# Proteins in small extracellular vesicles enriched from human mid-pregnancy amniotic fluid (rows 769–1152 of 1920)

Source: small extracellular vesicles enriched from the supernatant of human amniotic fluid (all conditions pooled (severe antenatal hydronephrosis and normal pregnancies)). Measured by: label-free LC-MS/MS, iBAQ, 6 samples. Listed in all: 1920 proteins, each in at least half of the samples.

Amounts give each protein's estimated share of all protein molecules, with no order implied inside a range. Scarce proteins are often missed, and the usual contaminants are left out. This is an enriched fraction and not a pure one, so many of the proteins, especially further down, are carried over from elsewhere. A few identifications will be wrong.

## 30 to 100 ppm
* A2ML1 [A8K2U0]; usual location: secreted
* ABCC2 [Q92887]; usual location: apical cell membrane
* ABI1 [Q8IZP0]; usual location: cytoplasm and nucleus
* ABI3BP [Q7Z7G0]; usual location: secreted
* ACP1 [P24666]; usual location: cytoplasm
* ACP2 [P11117]; usual location: lysosome
* ACSL4 [O60488]; usual location: mitochondrion and peroxisome
* ACY1 [Q03154]; usual location: cytoplasm
* ADAM10 [O14672]; usual location: cell membrane and Golgi
* ADAM9 [Q13443]; usual location: cell membrane and secreted
* ADAMDEC1 [O15204]; usual location: secreted
* ADGRG7 [Q96K78]; usual location: membrane
* ADH1C/ADH1A/ADH1B [P00326]; usual location: cytoplasm
* AFM [P43652]; usual location: secreted
* AHNAK [Q09666]; usual location: nucleus
* AK1 [P00568]; usual location: cytoplasm
* AKR7A2 [O43488]; usual location: mitochondrion and Golgi
* ALDH9A1 [P49189]; usual location: cytoplasm and cytosol
* ALDOB [P05062]; usual location: cytoplasm and cytosol
* ALDOC [P09972]
* ALOX12 [P18054]; usual location: cytoplasm and cytosol
* ANXA9 [O76027]
* AP2B1 [P63010]; usual location: cell membrane and membrane
* AP2M1 [Q96CW1]; usual location: cell membrane and membrane
* ARHGDIB [P52566]; usual location: cytoplasm and cytosol
* ARPC1A [Q92747]; usual location: cytoplasm and cytoskeleton
* ARPC5 [O15511]; usual location: cytoplasm and cytoskeleton
* ASAH1 [Q13510]; usual location: lysosome and secreted
* ASAH2 [Q9NR71]; usual location: cell membrane and membrane raft
* ATOX1 [O00244]
* ATP5F1B [P06576]; usual location: mitochondrion
* ATP6V1A [P38606]; usual location: cytoplasm and cytosol
* ATP6V1G1 [O75348]; usual location: apical cell membrane
* ATRN [O75882]; usual location: cell membrane and secreted
* B3GNT3 [Q9Y2A9]; usual location: Golgi
* BMP1 [P13497]; usual location: Golgi and secreted
* BPIFB3 [P59826]; usual location: secreted and cytoplasm
* C2 [P06681]; usual location: secreted and cell surface
* CA1 [P00915]; usual location: cytoplasm
* CA2 [P00918]; usual location: cytoplasm and cell membrane
* CACNA2D1 [P54289]; usual location: membrane and cell membrane
* CALML4 [Q96GE6]; usual location: cell projection and microvillus
* CALR [P27797]; usual location: endoplasmic reticulum and cytoplasm
* CAND1 [Q86VP6]; usual location: cytoplasm and nucleus
* CAP1 [Q01518]; usual location: cell membrane
* CARHSP1 [Q9Y2V2]; usual location: cytoplasm and p-body
* CCT2 [P78371]; usual location: cytoplasm
* CCT6A [P40227]; usual location: cytoplasm
* CD276 [Q5ZPR3]; usual location: membrane
* CD2AP [Q9Y5K6]; usual location: cytoplasm and cytoskeleton
* CD44 [P16070]; usual location: cell membrane and cell projection
* CD46 [P15529]; usual location: cytoplasmic vesicle and secretory vesicle
* CDHR3 [Q6ZTQ4]; usual location: cell membrane
* CFHR1 [Q03591]; usual location: secreted
* CLCA4 [Q14CN2]; usual location: cell membrane and apical cell membrane
* CLDN2 [P57739]; usual location: cell junction and tight junction
* CMPK1 [P30085]; usual location: nucleus and cytoplasm
* COL12A1 [Q99715]; usual location: secreted and extracellular space
* COL5A1 [P20908]; usual location: secreted and extracellular space
* COL6A3 [P12111]; usual location: secreted and extracellular space
* COMT [P21964]; usual location: cytoplasm and cell membrane
* CPVL [Q9H3G5]
* CPZ [Q66K79]; usual location: secreted and extracellular space
* CRK [P46108]; usual location: cytoplasm and cell membrane
* CRP [P02741]; usual location: secreted
* CSNK1A1 [P48729]; usual location: cytoplasm and cytoskeleton
* CSNK2B [P67870]; usual location: nucleus
* CTDSP1 [Q9GZU7]; usual location: nucleus
* CTHRC1 [Q96CG8]; usual location: secreted and extracellular space
* CTNNA1 [P35221]; usual location: cytoplasm and cytoskeleton
* CTNNB1 [P35222]; usual location: cytoplasm and nucleus
* CTNND1 [O60716]; usual location: cell junction and adherens junction
* CYFIP1 [Q7L576]; usual location: cytoplasm and perinuclear region
* CYRIB [Q9NUQ9]; usual location: membrane and mitochondrion
* DDAH1 [O94760]
* DDT/DDTL [P30046]; usual location: cytoplasm
* DLK1 [P80370]; usual location: membrane and cytoplasm
* DNPH1 [O43598]; usual location: cytoplasm and nucleus
* DSG2 [Q14126]; usual location: cell membrane and cell junction
* DYNC1H1 [Q14204]; usual location: cytoplasm and cytoskeleton
* DYNLL1 [P63167]; usual location: cytoplasm and cytoskeleton
* DYNLRB1/DYNLRB2 [Q9NP97]; usual location: cytoplasm and cytoskeleton
* EEF1G [P26641]
* EGFR [P00533]; usual location: cell membrane and endoplasmic reticulum
* EHD2 [Q9NZN4]; usual location: cell membrane and membrane
* EIF4A1 [P60842]; usual location: cytoplasm and perinuclear region
* ELOC [Q15369]; usual location: nucleus
* ENPP7 [Q6UWV6]; usual location: cell membrane
* EPCAM [P16422]; usual location: lateral cell membrane and cell junction
* EXT1 [Q16394]; usual location: Golgi and endoplasmic reticulum
* FAM3C [Q92520]; usual location: secreted and cytoplasmic vesicle
* FBN2 [P35556]; usual location: secreted and extracellular space
* FSTL1 [Q12841]; usual location: secreted
* GAA [P10253]; usual location: lysosome
* GALK1 [P51570]
* GALM [Q96C23]; usual location: cytoplasm
* GASK1B [Q6UWH4]; usual location: Golgi
* GCA [P28676]; usual location: cytoplasm and cytoplasmic granule membrane
* GDI1 [P31150]; usual location: cytoplasm and Golgi
* GLB1 [P16278]; usual location: lysosome and cytoplasm
* GLOD4 [Q9HC38]; usual location: mitochondrion
* GM2A [P17900]; usual location: lysosome
* GNA14 [O95837]
* GNG7 [O60262]; usual location: cell membrane
* GPX4 [P36969]; usual location: mitochondrion and cytoplasm
* GRHPR [Q9UBQ7]
* HINT3 [Q9NQE9]; usual location: cytoplasm and nucleus
* HLA-DRA [P01903]; usual location: cell membrane and endoplasmic reticulum
* HPGD [P15428]; usual location: cytoplasm
* HSPA5 [P11021]; usual location: endoplasmic reticulum and melanosome
* IFITM3 [Q01628]; usual location: cell membrane and late endosome membrane
* IFT25 [Q9Y547]; usual location: cell projection and cilium
* IGFBP2 [P18065]; usual location: secreted
* IGHM [P01871]; usual location: secreted and cell membrane
* IGHV3-49 [A0A0A0MS15]; usual location: secreted and cell membrane
* IGHV3-72 [A0A0B4J1Y9]; usual location: secreted and cell membrane
* IGHV5-51 [A0A0C4DH38]; usual location: secreted and cell membrane
* ISG15 [P05161]; usual location: cytoplasm and secreted
* ITGA2 [P17301]; usual location: membrane
* KCTD12 [Q96CX2]; usual location: presynaptic cell membrane and postsynaptic cell membrane
* KIF12 [Q96FN5]; usual location: cytoplasm and cytoskeleton
* KRT18 [P05783]; usual location: nucleus and cytoplasm
* LAIR2 [Q6ISS4]; usual location: secreted
* LAMB2 [P55268]; usual location: secreted and extracellular space
* LAMP1 [P11279]; usual location: lysosome and endosome membrane
* LAP3 [P28838]; usual location: cytoplasm
* LCN2 [P80188]; usual location: secreted and cytoplasmic granule lumen
* LEFTY2/LEFTY1 [O00292]; usual location: secreted
* LFNG [Q8NES3]; usual location: Golgi
* LIPA [P38571]; usual location: lysosome
* LIPF [P07098]; usual location: secreted
* LMAN2 [Q12907]; usual location: endoplasmic reticulum and Golgi
* LOXL3 [P58215]; usual location: secreted and extracellular space
* LRRC57 [Q8N9N7]; usual location: membrane
* LSR [Q86X29]; usual location: cell membrane and cell junction
* LTA4H [P09960]; usual location: cytoplasm
* LYN [P07948]; usual location: cell membrane and nucleus
* LYPLA1 [O75608]; usual location: cytoplasm and cell membrane
* LYPLA2 [O95372]; usual location: cytoplasm
* LZTFL1 [Q9NQ48]; usual location: cytoplasm
* MANBA [O00462]; usual location: lysosome
* MAPK3 [P27361]; usual location: cytoplasm and nucleus
* MEGF9 [Q9H1U4]; usual location: membrane
* MFAP4 [P55083]; usual location: secreted and extracellular space
* MMP10 [P09238]; usual location: secreted and extracellular space
* MMP19 [Q99542]; usual location: secreted and extracellular space
* MMP23B [O75900]; usual location: endoplasmic reticulum and membrane
* MPZL1 [O95297]; usual location: membrane
* MPZL2 [O60487]; usual location: membrane
* MTPN [P58546]; usual location: cytoplasm and nucleus
* MUC17 [Q685J3]; usual location: cell membrane and secreted
* MYL12A/MYL12B [P19105]
* MYOF [Q9NZM1]; usual location: cell membrane and nucleus
* NCCRP1 [Q6ZVX7]; usual location: cytoplasm
* NCKAP1 [Q9Y2A7]; usual location: cell membrane and cell projection
* NDRG2 [Q9UN36]; usual location: cytoplasm and perinuclear region
* NOG [Q13253]; usual location: secreted
* NRAS [P01111]; usual location: cell membrane and Golgi
* NSUN4 [Q96CB9]; usual location: mitochondrion
* OXSR1 [O95747]; usual location: cytoplasm
* PALS1 [Q8N3R9]; usual location: Golgi and cell membrane
* PCOLCE [Q15113]; usual location: secreted
* PCYOX1 [Q9UHG3]; usual location: lysosome
* PFKL [P17858]; usual location: cytoplasm
* PFN2 [P35080]; usual location: cytoplasm and cytoskeleton
* PLA2G2A [P14555]; usual location: secreted and cell membrane
* PLA2G7 [Q13093]; usual location: secreted and extracellular space
* PLCB3 [Q01970]; usual location: cytoplasm and membrane
* PLD3 [Q8IV08]; usual location: endoplasmic reticulum and lysosome
* PLEKHB2 [Q96CS7]; usual location: recycling endosome membrane
* PLOD2 [O00469]; usual location: rough endoplasmic reticulum membrane
* PRCP [P42785]; usual location: lysosome
* PRKG2 [Q13237]; usual location: apical cell membrane
* PROCR [Q9UNN8]; usual location: membrane
* PROS1 [P07225]; usual location: secreted
* PSMA5 [P28066]; usual location: cytoplasm and nucleus
* PSME1 [Q06323]
* PTGFRN [Q9P2B2]; usual location: endoplasmic reticulum and Golgi
* PTGR1 [Q14914]; usual location: cytoplasm
* PXDN [Q92626]; usual location: secreted and extracellular space
* PYGL [P06737]; usual location: cytoplasm and cytosol
* QDPR [P09417]
* RAB18 [Q9NP72]; usual location: endoplasmic reticulum and Golgi
* RAB27B [O00194]; usual location: membrane and late endosome
* RAB34 [Q9BZG1]; usual location: cytoplasm and Golgi
* RAB3D [O95716]; usual location: cell membrane
* RAB8B [Q92930]; usual location: cell membrane and cytoplasmic vesicle
* RAP2C [Q9Y3L5]; usual location: cytoplasm and recycling endosome membrane
* REG4 [Q9BYZ8]; usual location: secreted
* RHEB [Q15382]; usual location: endomembrane system and lysosome
* RP2 [O75695]; usual location: cell membrane and cell projection
* RPL21 [P46778]; usual location: cytoplasm and cytosol
* RPL30 [P62888]; usual location: cytoplasm
* RPL35 [P42766]; usual location: cytoplasm
* RPL7A [P62424]; usual location: cytoplasm
* RPLP0/RPLP0P6 [P05388]; usual location: nucleus and cytoplasm
* RPS13 [P62277]; usual location: cytoplasm and nucleus
* RPS15A [P62244]; usual location: cytoplasm and nucleus
* RPS18 [P62269]; usual location: cytoplasm
* RPS20 [P60866]; usual location: cytoplasm
* RPS3 [P23396]; usual location: cytoplasm and nucleus
* RPS6 [P62753]; usual location: cytoplasm and nucleus
* SCAMP2 [O15127]; usual location: Golgi and recycling endosome membrane
* SCARB2 [Q14108]; usual location: lysosome
* SCEL [O95171]; usual location: cytoplasm and membrane
* SCPEP1 [Q9HB40]; usual location: secreted
* SEPTIN7 [Q16181]; usual location: cytoplasm and chromosome
* SERINC5 [Q86VE9]; usual location: cell membrane and cytoplasm
* SERPINA10 [Q9UK55]; usual location: secreted
* SERPINA5 [P05154]; usual location: secreted and extracellular space
* SERPINB5 [P36952]; usual location: secreted and extracellular space
* SERPINB6 [P35237]; usual location: cytoplasm
* SET/SETSIP [Q01105]; usual location: cytoplasm and cytosol
* SH3GL1 [Q99961]; usual location: cytoplasm and early endosome membrane
* SLC1A5 [Q15758]; usual location: cell membrane and melanosome
* SLC23A1 [Q9UHI7]; usual location: cell membrane
* SLC36A1 [Q7Z2H8]; usual location: cell membrane and apical cell membrane
* SLC6A20 [Q9NP91]; usual location: apical cell membrane
* SPARC [P09486]; usual location: secreted and extracellular space
* SPINT1 [O43278]; usual location: secreted and cytoplasm
* SPP1 [P10451]; usual location: secreted
* SPPL2A [Q8TCT8]; usual location: late endosome membrane and lysosome
* SRPX [P78539]; usual location: cell surface
* SSC5D [A1L4H1]; usual location: secreted and cytoplasm
* STAM [Q92783]; usual location: cytoplasm and early endosome membrane
* STOML3 [Q8TAV4]; usual location: cell membrane
* STX2 [P32856]; usual location: membrane
* STXBP1 [P61764]; usual location: cytoplasm and cytosol
* STXBP6 [Q8NFX7]; usual location: cytoplasm and membrane
* SULT1A4/SULT1A3 [P0DMN0]; usual location: cytoplasm
* SULT2B1 [O00204]; usual location: cytoplasm and cytosol
* SYNGR2 [O43760]; usual location: cytoplasmic vesicle membrane and cytoplasmic vesicle
* TAX1BP3 [O14907]; usual location: cytoplasm and nucleus
* TES [Q9UGI8]; usual location: cytoplasm and cell junction
* TFG [Q92734]; usual location: endoplasmic reticulum
* TGFBR3 [Q03167]; usual location: cell membrane and secreted
* TKFC [Q3LXA3]
* TKT [P29401]
* TMEM106B [Q9NUM4]; usual location: late endosome membrane and lysosome
* TMEM30B [Q3MIR4]; usual location: cell membrane
* TMPRSS11D [O60235]; usual location: cell membrane and secreted
* TPM4 [P67936]; usual location: cytoplasm and cytoskeleton
* TSPAN13 [O95857]; usual location: membrane
* TSPAN14 [Q8NG11]; usual location: cell membrane
* TTYH3 [Q9C0H2]; usual location: cell membrane
* TUBB4B [P68371]; usual location: cytoplasm and cytoskeleton
* UBE2M [P61081]
* UBE2V1 [Q13404]; usual location: nucleus
* VASN [Q6EMK4]; usual location: membrane and secreted
* VPS35 [Q96QK1]; usual location: cytoplasm and membrane
* VPS36 [Q86VN1]; usual location: cytoplasm and endosome
* VWA5A [O00534]
* WARS1 [P23381]; usual location: cytoplasm
* WNT2 [P09544]; usual location: secreted and extracellular space
* WNT5B [Q9H1J7]; usual location: secreted and extracellular space
* YKT6 [O15498]; usual location: cytoplasm and cytosol

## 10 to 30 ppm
* AIDA [Q96BJ3]
* AKAP7 [O43687]; usual location: lateral cell membrane and apical cell membrane
* ALOX15 [P16050]; usual location: cytoplasm and cytosol
* AP2S1 [P53680]; usual location: cell membrane and membrane
* ARF5 [P84085]; usual location: Golgi and cytoplasm
* ARL6 [Q9H0F7]; usual location: cell projection and cilium membrane
* ARPC1B [O15143]; usual location: cytoplasm and cytoskeleton
* ATP6AP1 [Q15904]; usual location: endoplasmic reticulum and cytoplasmic vesicle
* ATP6AP2 [O75787]; usual location: endoplasmic reticulum and lysosome
* ATP6V1E1 [P36543]; usual location: apical cell membrane and cytoplasmic vesicle
* ATP8B1 [O43520]; usual location: cell membrane and apical cell membrane
* AZGP1 [P25311]; usual location: secreted
* BCAT1 [P54687]; usual location: cytoplasm
* BGN [P21810]; usual location: secreted and extracellular space
* BLVRA [P53004]; usual location: cytoplasm and cytosol
* BPGM [P07738]
* CAMK2D [Q13557]; usual location: cell membrane and sarcolemma
* CAPN6 [Q9Y6Q1]; usual location: cytoplasm and perinuclear region
* CBR3 [O75828]; usual location: cytoplasm
* CCM2 [Q9BSQ5]; usual location: cytoplasm
* CCT5 [P48643]; usual location: cytoplasm and cytoskeleton
* CD248 [Q9HCU0]; usual location: membrane
* CEMIP [Q8WUJ3]; usual location: nucleus and cytoplasm
* CFD [P00746]; usual location: secreted
* CHP1 [Q99653]; usual location: nucleus and cytoplasm
* CLCN5 [P51795]; usual location: Golgi and endosome membrane
* CLDN23 [Q96B33]; usual location: cell junction and tight junction
* CORO1B [Q9BR76]; usual location: cytoplasm and cytoskeleton
* CPS1 [P31327]; usual location: mitochondrion and nucleus
* CRKL [P46109]
* CSRP1 [P21291]; usual location: nucleus
* CXADR [P78310]; usual location: cell membrane and basolateral cell membrane
* DKK1 [O94907]; usual location: secreted
* DNAJA1 [P31689]; usual location: membrane and cytoplasm
* DNM2 [P50570]; usual location: cytoplasm and cytoskeleton
* DSC2 [Q02487]; usual location: cell membrane and cell junction
* EFEMP2 [O95967]; usual location: secreted and extracellular space
* ELANE [P08246]; usual location: cytoplasmic vesicle and phagosome
* ENOPH1 [Q9UHY7]; usual location: cytoplasm and nucleus
* FBP1 [P09467]
* FBXO2 [Q9UK22]; usual location: cytoplasm and microsome membrane
* FHL1 [Q13642]; usual location: cytoplasm and nucleus
* GALNT2 [Q10471]; usual location: Golgi and secreted
* GFPT1 [Q06210]
* GFUS [Q13630]
* GLTP [Q9NZD2]; usual location: cytoplasm
* GOLGA7 [Q7Z5G4]; usual location: Golgi
* GPX1 [P07203]; usual location: cytoplasm and mitochondrion
* GSTM2 [P28161]; usual location: cytoplasm
* HADH [Q16836]; usual location: mitochondrion
* HBE1 [P02100]
* HEXA [P06865]; usual location: lysosome
* HINT1 [P49773]; usual location: cytoplasm and nucleus
* HLA-DMB [P28068]; usual location: late endosome membrane and lysosome
* HNRNPC [P07910]; usual location: nucleus
* HPN [P05981]; usual location: cell membrane and apical cell membrane
* HPR [P00739]; usual location: secreted
* IGFBP7 [Q16270]; usual location: secreted
* ISM2 [Q6H9L7]; usual location: secreted
* ITIH5 [Q86UX2]; usual location: secreted
* ITM2B [Q9Y287]; usual location: Golgi and cell membrane
* IVL [P07476]; usual location: cytoplasm
* KLK10 [O43240]; usual location: secreted
* KLKB1 [P03952]; usual location: secreted
* LANCL1 [O43813]; usual location: cytoplasm and cell membrane
* LTBP1 [Q14766]; usual location: secreted and extracellular space
* LYZ [P61626]; usual location: secreted
* MAB21L4 [Q08AI8]
* MACROH2A1 [O75367]; usual location: nucleus and chromosome
* MAPK1 [P28482]; usual location: cytoplasm and cytoskeleton
* MARVELD3 [Q96A59]; usual location: membrane and cell junction
* MEAK7 [Q6P9B6]; usual location: membrane and cytoplasm
* METRNL [Q641Q3]; usual location: secreted
* MGLL [Q99685]; usual location: cytoplasm and cytosol
* MOXD1 [Q6UVY6]; usual location: endoplasmic reticulum
* MXRA5 [Q9NR99]; usual location: secreted
* MYO15B [Q96JP2]; usual location: cytoplasm
* NAALAD2 [Q9Y3Q0]; usual location: cell membrane
* NIT2 [Q9NQR4]; usual location: cytoplasm
* NME1 [P15531]; usual location: cytoplasm and nucleus
* NT5C [Q8TCD5]; usual location: cytoplasm
* OCLN [Q16625]; usual location: cell membrane and cell junction
* P4HA1 [P13674]; usual location: endoplasmic reticulum
* P4HB [P07237]; usual location: endoplasmic reticulum and melanosome
* PAFAH1B1 [P43034]; usual location: cytoplasm and cytoskeleton
* PAFAH1B3 [Q15102]; usual location: cytoplasm
* PARD6B [Q9BYG5]; usual location: cytoplasm and cell membrane
* PDXK [O00764]; usual location: cytoplasm and cytosol
* PGM3 [O95394]
* PICALM [Q13492]; usual location: cell membrane and membrane
* PLSCR4 [Q9NRQ2]; usual location: cell membrane and nucleus
* PNP [P00491]; usual location: cytoplasm
* PPP2R2A [P63151]
* PPP3CA/PPP3CB [Q08209]; usual location: cytoplasm and cell membrane
* PSMF1 [Q92530]; usual location: cytoplasm and endoplasmic reticulum
* PTPRO [Q16827]; usual location: membrane
* RAB1A [P62820]; usual location: Golgi and endoplasmic reticulum
* RAB23 [Q9ULC3]; usual location: cell membrane and cytoplasm
* RHOB [P62745]; usual location: late endosome membrane and cell membrane
* RPL10/RPL10L [P27635]; usual location: cytoplasm
* RPL27 [P61353]; usual location: cytoplasm and cytosol
* RPS14 [P62263]; usual location: cytoplasm and nucleus
* RPS2 [P15880]; usual location: cytoplasm and nucleus
* RPS23 [P62266]; usual location: cytoplasm and cytosol
* RPS24 [P62847]; usual location: cytoplasm and nucleus
* SDC4 [P31431]; usual location: membrane and secreted
* SELENOP [P49908]; usual location: secreted
* SH3BGRL2 [Q9UJC5]; usual location: nucleus
* SKP1 [P63208]
* SLC39A4 [Q6P5W5]; usual location: cell membrane and recycling endosome membrane
* SLC7A9 [P82251]; usual location: apical cell membrane and cell membrane
* SNX33 [Q8WV41]; usual location: cytoplasm and cytosol
* SNX9 [Q9Y5X1]; usual location: cytoplasmic vesicle membrane and cell membrane
* SPINT2 [O43291]; usual location: cell membrane and cytoplasm
* STAM2 [O75886]; usual location: cytoplasm and early endosome membrane
* STAMBP [O95630]; usual location: nucleus and membrane
* STIP1 [P31948]; usual location: cytoplasm and nucleus
* SVEP1 [Q4LDE5]; usual location: secreted and nucleus
* THBS3 [P49746]
* TINAGL1 [Q9GZM7]; usual location: secreted
* TNFSF13 [O75888]; usual location: secreted
* TOM1L2 [Q6ZVM7]
* TRIM23 [P36406]; usual location: cytoplasm and endomembrane system
* UBTD1 [Q9HAC8]
* UGP2 [Q16851]; usual location: cytoplasm
* VCL [P18206]; usual location: cell membrane and cell junction
* VDAC1 [P21796]; usual location: mitochondrion and cell membrane
* VPS26A [O75436]; usual location: cytoplasm and endosome membrane